Title: Homo sapiens PSMD6, 26S proteasome non-ATPase regulatory subunit 6 (entries 1 to 278 of 1112)

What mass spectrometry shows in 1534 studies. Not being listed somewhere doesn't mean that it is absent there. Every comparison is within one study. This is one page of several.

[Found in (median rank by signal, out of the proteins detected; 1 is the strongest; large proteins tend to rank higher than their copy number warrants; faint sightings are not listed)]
- OV81.2 cells; no. 170 of 7200 (1 study)
- glioma stem cells; no. 220 of 7000 (3 studies, 110 to 480)
- placenta barrier model; no. 280 of 7000 (1 study)
- decidua; no. 150 of 1900 (1 study)
- mammary epithelial and breast cancer cell lines; no. 230 of 4300 (1 study)
- BxPC-3 cells; no. 230 of 3300 (3 studies, 230 to 650)
- EGI-1 cells; no. 320 of 5800 (1 study)
- MEL202 R625G-DEG cells; no. 380 of 7900 (1 study)
- 293T cells (Homo sapiens with Severe acute respiratory syndrome coronavirus 2); no. 380 of 7600 (1 study)
- SKOV3-IP1 cells; no. 350 of 6300 (1 study)
- OECM-1 cells; no. 360 of 6700 (1 study)
- lung microvascular endothelial cells; no. 310 of 4600 (1 study)
- GAMG cells; no. 390 of 7000 (2 studies, 350 to 430)
- patient-derived tumoroids; no. 380 of 6600 (1 study)
- KMS-34 cells; no. 340 of 4700 (1 study)
- cultured cancer cells; no. 480 of 8300 (1 study)
- liver sinusoidal endothelial cells; no. 450 of 6800 (1 study)
- SNU-C5 cells (Homo sapiens with Escherichia coli); no. 520 of 9100 (1 study)
- type 2 skeletal muscle fibers; no. 240 of 1900 (1 study)
- HEK293T cells (Homo sapiens with Severe acute respiratory syndrome coronavirus 2); no. 400 of 5200 (1 study)
- limbal epithelial stem cells; no. 360 of 4100 (1 study)
- cortical organoids; no. 390 of 4900 (4 studies, 330 to 600)
- iPSC-derived cardioids; no. 380 of 4600 (1 study)
- iPSC-derived astrocytes (Homo sapiens with JC polyomavirus); no. 490 of 7600 (1 study)
- HEK293A cells; no. 370 of 4400 (1 study)
- telencephalic organoids; no. 440 of 5900 (1 study)
- iPSC-derived neural cells; no. 520 of 8300 (1 study)
- Flp-In 293 cells; no. 500 of 7700 (1 study)
- HMy2.C1R cells; no. 500 of 7700 (1 study)
- colon cancer cells; no. 450 of 6100 (1 study)
- reticulocytes; no. 200 of 1200 (1 study)
- GSC456 glioblastoma stem cells; no. 490 of 7000 (1 study)
- LPS141 cells; no. 540 of 8200 (1 study)
- Kasumi-1 cells; no. 400 of 4500 (3 studies, 350 to 540)
- SU-DIPGXIII cells; no. 300 of 2600 (1 study)
- stem cell-derived cerebral organoids; no. 440 of 5600 (1 study)
- Burkitt lymphoma tumor; no. 410 of 4900 (1 study)
- MNT-1 cells; no. 450 of 5800 (2 studies, 290 to 620)
- MEG-01 cells; no. 510 of 7300 (2 studies, 470 to 550)
- VCaP cells; no. 480 of 6300 (2 studies, 370 to 580)
- HEK293 Flp-In cells; no. 550 of 8400 (1 study)
- HCCLM3 cells; no. 460 of 5800 (1 study)
- oocytes; no. 260 of 1900 (1 study)
- SNU-C5 cells; no. 540 of 8000 (1 study)
- hESC-derived organoids; no. 520 of 7200 (1 study)
- Ewing sarcoma xenograft tumors (Homo sapiens with Mus musculus); no. 460 of 5600 (1 study)
- lentoid bodies; no. 580 of 8700 (1 study)
- MCF7 and T47D cells; no. 530 of 7400 (1 study)
- cervical squamous cell carcinoma cells; no. 500 of 6300 (1 study)
- SK-HEP-1 cells; no. 380 of 3600 (1 study)
- Mast97 cells; no. 580 of 8700 (1 study)
- A549 cells (Homo sapiens with Influenza B virus); no. 460 of 5300 (1 study)
- MAST109 cells; no. 580 of 8700 (1 study)
- midbrain organoids; no. 410 of 4400 (2 studies, 260 to 560)
- NBL-S cells; no. 390 of 3900 (1 study)
- 1321N1 cells; no. 660 of 11000 (1 study)
- iPSC-derived myoblasts; no. 480 of 5700 (1 study)
- SK-MEL-147 cells; no. 560 of 8000 (1 study)
- Flp-In T-REx 293 cells; no. 580 of 8300 (1 study)
- Hep3B2.1-7 cells; no. 520 of 6600 (1 study)
- A549 cells (Homo sapiens with Simian adenovirus Y25 with Severe acute respiratory syndrome coronavirus 2); no. 510 of 6400 (1 study)
- SNU-423 cells; no. 520 of 6600 (1 study)
- iPSC-derived cardiac cells; no. 530 of 6800 (1 study)
- NLF cells; no. 390 of 3600 (1 study)
- valve interstitial cells; no. 570 of 7600 (1 study)
- HPNE cells; no. 460 of 4900 (1 study)
- DAOY cells; no. 500 of 5900 (2 studies, 450 to 560)
- 451Lu cells; no. 410 of 4000 (1 study)
- SIG-M5 cells; no. 500 of 5800 (1 study)
- iPSC-derived endothelial cells; no. 540 of 6700 (1 study)
- C-28/I2 cells; no. 410 of 3800 (1 study)
- LS1034 cells; no. 590 of 7900 (1 study)
- pericytes; no. 540 of 6500 (1 study)
- pluripotent stem cell-derived neurons; no. 430 of 4100 (1 study)
- LS180 cells; no. 700 of 11000 (1 study)
- SW48 cells; no. 390 of 3400 (1 study)
- hTERT RPE-1 cells; no. 570 of 7100 (3 studies, 500 to 770)
- LN-229 cells; no. 300 of 2000 (2 studies, 270 to 330)
- Expi293F cells; no. 400 of 3400 (1 study)
- ERα-CALUX cells; no. 470 of 4700 (1 study)
- HLE-B3 cells; no. 470 of 4600 (1 study)
- U-87 MG cells; no. 500 of 5200 (4 studies, 280 to 650)
- KM12SM cells; no. 560 of 6700 (1 study)
- induced pluripotent stem cells; no. 570 of 7000 (20 studies, middle half 430 to 770)
- KCNR cells; no. 640 of 8700 (1 study)
- MRC-5 cells (Homo sapiens with Simian adenovirus Y25 with Severe acute respiratory syndrome coronavirus 2); no. 530 of 5900 (1 study)
- OPM-2 cells; no. 620 of 8100 (1 study)
- SK-N-BE(2) cells (Homo sapiens with Human alphaherpesvirus 3); no. 520 of 5600 (1 study)
- RKO cells; no. 500 of 5200 (9 studies, middle half 430 to 560)
- UM-UC-3 cells; no. 450 of 4100 (2 studies, 340 to 550)
- ovarian clear cell carcinoma cells; no. 540 of 6100 (1 study)
- skin organoid epidermis; no. 590 of 7100 (1 study)
- glioblastoma cells; no. 560 of 6400 (5 studies, 410 to 1200)
- HFF-1 cells (Homo sapiens with Human betaherpesvirus 5); no. 500 of 5100 (1 study)
- KM12 cells; no. 520 of 5500 (2 studies, 490 to 550)
- retinal pigment epithelium; no. 600 of 7100 (1 study)
- SK-MEL-2 cells; no. 630 of 8000 (1 study)
- skin-derived mast cells; no. 450 of 4100 (1 study)
- BE(2)-C cells; no. 530 of 5400 (2 studies, 380 to 680)
- 293T cells; no. 530 of 5400 (2 studies, 400 to 660)
- WM239A cells; no. 610 of 7200 (1 study)
- SW480 cells; no. 580 of 6500 (9 studies, middle half 480 to 670)
- lens; no. 210 of 880 (2 studies, 140 to 280)
- T-ALL cells; no. 500 of 4800 (2 studies)
- type 1 skeletal muscle fibers; no. 320 of 1900 (1 study)
- K562 cells; no. 560 of 5800 (23 studies, middle half 450 to 960)
- kidney tubular epithelial cells; no. 700 of 9200 (1 study)
- SH-SY5Y cells; no. 610 of 7100 (16 studies, middle half 540 to 820)
- A375 cells; no. 550 of 5600 (16 studies, middle half 460 to 660)
- JeKo-1 cells; no. 540 of 5500 (1 study)
- ML-2 cells; no. 560 of 5800 (1 study)
- Jurkat cells; no. 560 of 5900 (18 studies, middle half 520 to 800)
- MFM223 and MDA-MB-231 cells; no. 610 of 6900 (1 study)
- PSN1 cells; no. 700 of 8900 (1 study)
- SW1990 cells; no. 620 of 7000 (1 study)
- MRC-5 cells; no. 510 of 4700 (2 studies, 410 to 610)
- pelvis; no. 550 of 5400 (1 study)
- EA.hy926 cells; no. 660 of 7900 (2 studies, 610 to 710)
- HUVEC; no. 580 of 6000 (7 studies, 420 to 1200)
- ECRF24 cells; no. 430 of 3300 (1 study)
- bronchial epithelial cells (Homo sapiens with Severe acute respiratory syndrome-related coronavirus); no. 550 of 5400 (1 study)
- U251 cells; no. 550 of 5400 (3 studies, 370 to 580)
- A549 cells (Homo sapiens with Human adenovirus C serotype 5); no. 560 of 5600 (1 study)
- SD-1 cells; no. 570 of 5700 (1 study)
- BLM cells; no. 660 of 7700 (1 study)
- LS174T cells; no. 520 of 4700 (2 studies, 400 to 640)
- urothelial tumor cells; no. 460 of 3700 (1 study)
- peripheral blood leukocytes; no. 480 of 4100 (1 study)
- differentiated neural progenitor cells; no. 590 of 5900 (1 study)
- OE33 cells; no. 520 of 4600 (2 studies, 500 to 530)
- urothelial tumoroids; no. 470 of 3800 (1 study)
- iPSC-derived neurons; no. 630 of 6800 (6 studies, 390 to 980)
- KM12C cells; no. 630 of 6800 (1 study)
- QH cells; no. 460 of 3500 (1 study)
- OCI-AML2 cells; no. 560 of 5200 (2 studies, 360 to 760)
- iPSC-derived dopaminergic neurons; no. 720 of 8800 (1 study)
- SKM-1 cells; no. 600 of 6000 (1 study)
- U1 cells (Homo sapiens with Human immunodeficiency virus 1); no. 620 of 6400 (1 study)
- pancreatic duct-like organoids; no. 560 of 5200 (2 studies, 430 to 680)
- organotypic epidermis; no. 640 of 6700 (1 study)
- trophectoderm-like cells; no. 720 of 8600 (1 study)
- iPSC-derived neuronal cells; no. 680 of 7600 (1 study)
- tumor pericytes; no. 580 of 5600 (1 study)
- lymphoma cell lines; no. 750 of 9100 (1 study)
- bronchial epithelial cells (Homo sapiens with Severe acute respiratory syndrome coronavirus 2); no. 570 of 5400 (1 study)
- MCF7 cells; no. 510 of 4200 (37 studies, middle half 430 to 660)
- SU.86.86 cells; no. 700 of 7900 (1 study)
- HT-1080 cells; no. 540 of 4600 (4 studies, 360 to 790)
- brain microvascular endothelial cells; no. 560 of 4900 (5 studies, 430 to 910)
- Calu-3 cells (Homo sapiens with Severe acute respiratory syndrome coronavirus 2); no. 680 of 7400 (4 studies, 630 to 1000)
- LP-1 cells; no. 720 of 8100 (1 study)
- Caki-2 cells; no. 460 of 3300 (1 study)
- NCI-H1975 cells; no. 590 of 5500 (2 studies, 580 to 610)
- bladder cancer cell lines; no. 560 of 4900 (1 study)
- MKL-1 cells (Homo sapiens with Merkel cell polyomavirus); no. 500 of 3900 (1 study)
- OCI-AML5 cells; no. 620 of 5900 (1 study)
- microglia; no. 680 of 7200 (1 study)
- hepatic stellate cells; no. 640 of 6400 (1 study)
- MM6 cells; no. 620 of 5900 (1 study)
- T-REx-293 cells; no. 680 of 7100 (2 studies, 560 to 800)
- SK-MEL-28 cells; no. 680 of 7000 (2 studies, 570 to 790)
- TT cells; no. 730 of 8100 (1 study)
- Caco-2 cells (Homo sapiens with Severe acute respiratory syndrome coronavirus 2); no. 580 of 5100 (4 studies, 520 to 740)
- LN-18 cells; no. 390 of 2300 (1 study)
- internal thoracic artery endothelial cells; no. 450 of 3000 (1 study)
- HCT116 cells; no. 580 of 5100 (34 studies, middle half 440 to 750)
- SK-OV-3 cells; no. 540 of 4400 (4 studies, 300 to 700)
- BT40 cells; no. 560 of 4600 (1 study)
- U937 cells; no. 610 of 5400 (6 studies, 440 to 990)
- RC-K8 cells; no. 730 of 7800 (1 study)
- Huh7 cells (Homo sapiens with MERS coronavirus); no. 690 of 6900 (1 study)
- LNCaP-abl cells; no. 360 of 1900 (1 study)
- teratoma; no. 490 of 3400 (1 study)
- KBM-7 cells; no. 730 of 7500 (1 study)
- EOL-1 cells; no. 640 of 5900 (1 study)
- HUVEC-CS cells; no. 650 of 5900 (1 study)
- H9 embryonic stem cells; no. 570 of 4600 (1 study)
- H1299 cells; no. 720 of 7300 (3 studies, 550 to 1400)
- PL-21 cells; no. 640 of 5700 (1 study)
- SW1463 cells; no. 790 of 8600 (1 study)
- SK-MEL-239 cells; no. 580 of 4700 (1 study)
- ACHN cells; no. 500 of 3400 (1 study)
- HAP1 cells; no. 710 of 7000 (12 studies, middle half 530 to 760)
- liver spheroids; no. 660 of 5900 (1 study)
- BJ-5ta cells; no. 680 of 6400 (1 study)
- HEK293T cells (Homo sapiens with Human immunodeficiency virus 1); no. 240 of 800 (1 study)
- HepAD38 cells; no. 560 of 4400 (1 study)
- H441 cells; no. 740 of 7600 (3 studies, 550 to 1300)
- Mono-Mac-6 cells; no. 660 of 6000 (1 study)
- NCI-H1568 cells; no. 720 of 7200 (1 study)
- SW620 cells; no. 610 of 5000 (6 studies, 400 to 820)
- germinal vesicle oocytes; no. 670 of 6000 (1 study)
- A549-hACE2 cells (Homo sapiens with Severe acute respiratory syndrome coronavirus 2); no. 710 of 6700 (1 study)
- IMR-90 cells; no. 740 of 7500 (1 study)
- colorectal cancer organoids; no. 590 of 4600 (4 studies, 450 to 940)
- BT-549 cells; no. 660 of 5900 (4 studies, 290 to 1300)
- blood; no. 400 of 2200 (2 studies, 310 to 500)
- brain endothelial cells; no. 800 of 8500 (1 study)
- monocytes (Homo sapiens with Zika virus); no. 460 of 2800 (1 study)
- OE19 cells; no. 490 of 3200 (1 study)
- A549 cells; no. 680 of 6200 (32 studies, middle half 580 to 980)
- embryonic stem cells; no. 730 of 7100 (6 studies, 430 to 1100)
- LGG275 astrocytoma cells; no. 640 of 5300 (1 study)
- HBEC3-KT cells; no. 590 of 4600 (1 study)
- LNCaP cells; no. 620 of 5000 (8 studies, middle half 440 to 700)
- pleura; no. 650 of 5500 (1 study)
- T24 cells; no. 580 of 4400 (4 studies, 320 to 1400)
- astrocytes (Homo sapiens with Severe acute respiratory syndrome coronavirus 2); no. 650 of 5600 (1 study)
- SeAx cells; no. 520 of 3500 (1 study)
- 2-cell embryo; no. 690 of 6100 (1 study)
- H1792 cells; no. 470 of 2900 (1 study)
- 3D bone model; no. 510 of 3300 (1 study)
- MM.1S cells; no. 670 of 5600 (8 studies, middle half 520 to 740)
- HEK293T cells; no. 620 of 4900 (49 studies, middle half 480 to 820)
- KG-1 cells; no. 690 of 6000 (1 study)
- SNU-475 cells; no. 280 of 1000 (1 study)
- Ramos cells; no. 600 of 4500 (5 studies, 360 to 930)
- Hs 578T cells; no. 670 of 5600 (2 studies, 240 to 1100)
- skull; no. 580 of 4200 (2 studies, 410 to 750)
- dermal lymphatic endothelial cells; no. 610 of 4600 (1 study)
- N/TERT keratinocytes; no. 610 of 4700 (1 study)
- A549-hACE2 cells; no. 730 of 6700 (1 study)
- Huh7 xenograft tumor (Homo sapiens with Mus musculus); no. 600 of 4400 (1 study)
- A549 cells (Homo sapiens with Influenza A virus); no. 750 of 7100 (4 studies, 510 to 940)
- MIA PaCa-2 cells; no. 640 of 5100 (11 studies, middle half 590 to 840)
- cerebral thrombus; no. 210 of 530 (1 study)
- Merkel cell carcinoma xenograft tumor (Homo sapiens with Mus musculus); no. 930 of 11000 (1 study)
- enteroids; no. 710 of 6300 (1 study)
- A549 cells (Homo sapiens with Severe acute respiratory syndrome coronavirus 2); no. 570 of 4100 (4 studies, 510 to 810)
- neural stem cell spheroids; no. 460 of 2600 (1 study)
- HFF-1 cells; no. 620 of 4700 (4 studies, 450 to 1100)
- synovial fibroblasts; no. 700 of 6000 (1 study)
- TEX cells; no. 740 of 6800 (1 study)
- cardiac endothelial cells; no. 830 of 8400 (1 study)
- A-498 cells; no. 660 of 5300 (2 studies, 560 to 770)
- OCI-Ly1 cells; no. 810 of 7900 (1 study)
- A549-ACE2 cells; no. 690 of 5700 (3 studies, 510 to 700)
- endothelial colony forming cells; no. 830 of 8300 (1 study)
- UPMD2 cells; no. 520 of 3200 (1 study)
- H4 neuroglioma cells; no. 540 of 3500 (1 study)
- iPSC-derived cortical neurons; no. 680 of 5500 (2 studies, 560 to 790)
- A549-ACE2 cells (Homo sapiens with Severe acute respiratory syndrome coronavirus 2); no. 690 of 5700 (3 studies, 470 to 700)
- bronchial epithelial cells; no. 620 of 4600 (2 studies, 570 to 670)
- KG-1a cells; no. 710 of 6000 (1 study)
- hepatic progenitor cells; no. 530 of 3400 (1 study)
- umbilical vein endothelial cells; no. 590 of 4100 (6 studies, 430 to 1100)
- HEL92.1.7 cells; no. 700 of 5800 (1 study)
- astrocytes (Homo sapiens with Human immunodeficiency virus 1 with Severe acute respiratory syndrome coronavirus 2); no. 690 of 5600 (1 study)
- BT-20 cells; no. 720 of 6000 (2 studies, 640 to 790)
- OV231 cells; no. 780 of 7200 (1 study)
- HEK293 cells; no. 680 of 5400 (53 studies, middle half 560 to 840)
- H460 cells; no. 640 of 4800 (2 studies, 390 to 890)
- A1847 cells; no. 610 of 4400 (1 study)
- 22Rv1 cells; no. 660 of 5100 (9 studies, middle half 540 to 810)
- iris; no. 490 of 2800 (1 study)
- embryoid bodies; no. 790 of 7200 (1 study)
- A549-ACE2 cells (Homo sapiens with Severe acute respiratory syndrome-related coronavirus); no. 700 of 5700 (1 study)
- lung endothelial cells; no. 860 of 8500 (1 study)
- NCI-H1650 cells; no. 540 of 3300 (1 study)
- Huh7 cells (Homo sapiens with SARS coronavirus); no. 750 of 6500 (1 study)
- MCF7-TR cells; no. 520 of 3100 (1 study)
- CCRF-CEM cells; no. 560 of 3600 (1 study)
- dermal microvascular endothelial cells; no. 760 of 6700 (2 studies, 450 to 1100)
- PEER cells; no. 540 of 3400 (1 study)
- LOUCY cells; no. 560 of 3600 (1 study)
- brainstem organoids; no. 510 of 3000 (1 study)
- kidney endothelial cells; no. 860 of 8500 (1 study)
- iPSC-derived retinal pigment epithelium; no. 820 of 7600 (1 study)
- HEK293T cells (Homo sapiens with Human immunodeficiency virus 2); no. 270 of 820 (1 study)
- aortic endothelial cells; no. 740 of 6100 (2 studies, 660 to 820)
- SK-N-SH cells (Homo sapiens with West Nile virus); no. 540 of 3200 (1 study)
- cerebral organoids; no. 690 of 5400 (9 studies, middle half 490 to 860)
- memory T cells; no. 700 of 5500 (1 study)
- 1BR3-hTERT cells; no. 810 of 7400 (1 study)
- NB4 cells; no. 660 of 4900 (2 studies, 620 to 710)
- upper respiratory tract swabs (Homo sapiens with Severe acute respiratory syndrome coronavirus 2); no. 330 of 1200 (1 study)
- Huh1 cells; no. 730 of 5900 (2 studies, 690 to 760)
- RS4;11 cells; no. 720 of 5800 (1 study)